# Mus musculus A0A097PUG4 – Anti-lox-1 15C4 light chain

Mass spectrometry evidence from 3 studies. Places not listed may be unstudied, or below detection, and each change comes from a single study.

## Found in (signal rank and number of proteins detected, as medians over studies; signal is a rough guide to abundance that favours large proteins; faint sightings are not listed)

lacrimal gland: rank 720 of 1500 (1 study)
hematopoietic stem cells: rank 780 of 1200 (1 study)

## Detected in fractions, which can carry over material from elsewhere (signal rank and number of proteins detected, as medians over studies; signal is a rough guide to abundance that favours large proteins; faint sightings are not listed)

4T1 cells, microvesicles: rank 130 of 460 (1 study)